**SAGA complex/transcription factor TFIID complex subunit TAF10 (TAF10), Saccharomyces cerevisiae**

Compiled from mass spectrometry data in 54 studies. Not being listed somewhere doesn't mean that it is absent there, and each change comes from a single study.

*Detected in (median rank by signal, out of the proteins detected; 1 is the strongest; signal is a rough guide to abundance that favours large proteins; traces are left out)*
• cultured cells; #1800 of 3500 (48 studies, middle half 1300 to 2200)
• meiotic cells; #1600 of 2600 (1 study)
• colonies; #1600 of 2500 (1 study)

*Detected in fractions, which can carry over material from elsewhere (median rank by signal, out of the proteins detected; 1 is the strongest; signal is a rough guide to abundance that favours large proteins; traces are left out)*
• cultured cells, mitochondria; #1000 of 4100 (1 study)
• cultured cells, chromatin; #1100 of 4600 (1 study)

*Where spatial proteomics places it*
• nucleus; yeast cells

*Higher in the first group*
• Saccharomyces cerevisiae chemostat cultures at dilution rate 0.2 per hour; nitrogen limitation (C/N 30) vs carbon limitation: 1.8× (n=2)
• Saccharomyces cerevisiae chemostat cultures at dilution rate 0.2 per hour; nitrogen limitation (C/N 50) vs carbon limitation: 2.4× (n=2)

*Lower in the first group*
• chromatin fraction of alpha-factor G1-arrested Saccharomyces cerevisiae cells; Zeocin vs untreated, in wild-type cells: 3.3× (n=3)
• clarified lysate of Saccharomyces cerevisiae BY4742 cells from log-phase culture; desiccated and rehydrated soluble fraction vs total lysate: 1.7× (n=3)

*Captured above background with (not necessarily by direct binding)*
• anti-GFP pull-downs from rapamycin-treated Saccharomyces cerevisiae cells; eGFP-Atg8 pull-down vs untagged control: quantified only in eGFP-Atg8 bait (n=4)
• immunoprecipitates from Saccharomyces cerevisiae cells; Hsf1 pull-down vs negative control, both after heat shock: quantified only in Hsf1 heat shock (n=3)
• anti-FLAG pull-downs from Saccharomyces cerevisiae cells; FLAG-tagged Jlp2 pull-down vs HA-tagged Jlp2 control: 6.4× (n=4)